Title: Arabidopsis thaliana IAR4 (Pyruvate dehydrogenase E1 component subunit alpha-2, mitochondrial)

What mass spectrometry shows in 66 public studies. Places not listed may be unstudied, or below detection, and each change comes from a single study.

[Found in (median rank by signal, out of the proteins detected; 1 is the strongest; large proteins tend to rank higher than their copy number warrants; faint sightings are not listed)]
* mature pollen — no. 170 of 3700 (1 study)
* cell suspension culture — no. 260 of 4800 (1 study)
* root — no. 490 of 5700 (6 studies, 240 to 900)
* seedling — no. 900 of 3800 (19 studies, middle half 590 to 1100)
* whole plant — no. 1100 of 4600 (5 studies, 500 to 3500)
* cultured cells — no. 960 of 3500 (3 studies, 140 to 1300)
* shoot — no. 1200 of 4400 (5 studies, 900 to 2300)
* leaf — no. 940 of 2700 (12 studies, middle half 730 to 1200)
* seedling (Arabidopsis thaliana with Actinacidiphila cocklensis) — no. 1000 of 2400 (1 study)
* leaf epidermis — no. 1300 of 3700 (1 study)
* seedling (Arabidopsis thaliana with Actinacidiphila bryophytorum) — no. 1000 of 2400 (1 study)
* leaf epidermis (Arabidopsis thaliana with Fusarium graminearum) — no. 1300 of 3600 (1 study)
* rosette — no. 1400 of 3100 (4 studies, 600 to 2000)
* seed — no. 2300 of 7800 (1 study)

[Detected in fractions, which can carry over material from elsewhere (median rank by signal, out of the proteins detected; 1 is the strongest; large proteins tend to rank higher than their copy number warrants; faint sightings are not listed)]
* cultured cells, clathrin-coated vesicles — no. 70 of 3400 (1 study)
* cell suspension culture, soluble fraction — no. 210 of 6000 (1 study)
* pollen, mitochondria — no. 92 of 880 (1 study)
* cotyledon, soluble fraction — no. 220 of 1800 (1 study)
* hypocotyl, cytosol — no. 360 of 2900 (1 study)
* inflorescence, nuclei-enriched extract — no. 790 of 3200 (1 study)
* root, plasma membrane — no. 1000 of 4800 (1 study)
* chloroplasts — no. 960 of 3700 (1 study)

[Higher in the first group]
* iron deficiency vs control — rosette leaves of hydroponically grown Arabidopsis thaliana Col-0 plants — 1.6x (n=4)
* G. diazotrophicus PAL5 volatiles (21 days) vs no volatiles — roots of Arabidopsis thaliana seedlings — 3.4x (n=3)
* imbibed (48 h) vs freshly harvested seeds, polysomal fraction — seeds of Arabidopsis thaliana accession Col-0 — 5.7x (n=3)
* lincomycin vs untreated, in Col-0 — 6-day-old Arabidopsis thaliana Col-0 seedlings — 2x (n=3)
* lincomycin vs untreated, in gun1-102 mutant — 6-day-old Arabidopsis thaliana gun1-102 mutant seedlings — 2.3x (n=3)
* var1-1 mutant vs wild type, under cold stress at 12 °C — whole Arabidopsis thaliana plants — 2x (n=3)

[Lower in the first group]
* 72 h vs 48 h after imbibition — seeds of Arabidopsis thaliana Col-0 — 3.1x (n=3)
* Cvi-0 vs Col-0, imbibed seeds, monosomal fraction — seeds of Arabidopsis thaliana accession Cvi-0 vs seeds of Arabidopsis thaliana accession Col-0 — 3.9x (n=3)
* Cvi-0 vs Col-0, imbibed seeds, polysomal fraction — seeds of Arabidopsis thaliana accession Cvi-0 vs seeds of Arabidopsis thaliana accession Col-0 — 3.1x (n=3)

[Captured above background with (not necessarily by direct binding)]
* IMTACT affinity-purified vs crude mitochondrial fraction, flower buds — mitochondria from flower buds of Arabidopsis thaliana expressing the IMTACT construct — 1.9x (n=4)
* MTF BirA mitochondrial pull-down vs wild-type control pull-down — streptavidin pull-downs of mitochondria from Arabidopsis thaliana root cell cultures — 2.6x (n=3)
* mRACE pull-down of MTF-labelled mitochondria vs wild-type negative control, root cultures — mRACE affinity purifications from Arabidopsis thaliana root cultures — 2.6x (n=3)
* mRACE pull-down of MTF-labelled mitochondria vs wild-type negative control, seedlings — mRACE affinity purifications from seedlings of Arabidopsis thaliana — 2.8x (n=4)
* Turbo-FMT pull-down vs Turbo-YFP pull-down — streptavidin pull-downs of biotinylated proteins from Arabidopsis thaliana seedlings — 3.6x (n=3)

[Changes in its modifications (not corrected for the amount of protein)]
* S296 phosphorylation (Q8H1Y0): phosphate vs phosphate-starved — Arabidopsis thaliana suspension cell cultures — 11x higher (n=4)